## PF3D7_1119300, Splicing factor U2AF small subunit, putative, Plasmodium falciparum [Q8IIH4]

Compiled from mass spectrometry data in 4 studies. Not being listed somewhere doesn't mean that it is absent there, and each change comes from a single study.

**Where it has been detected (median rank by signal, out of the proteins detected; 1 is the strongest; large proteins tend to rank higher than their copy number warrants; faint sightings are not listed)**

  cultured cells  no. 810 of 3800 (2 studies, 700 to 920)
  cultured cells (Plasmodium falciparum with Homo sapiens)  no. 960 of 2500 (1 study)
  gametocytes  no. 1600 of 4300 (1 study)
  asexual blood stage (Plasmodium falciparum with Homo sapiens)  no. 1800 of 5900 (1 study)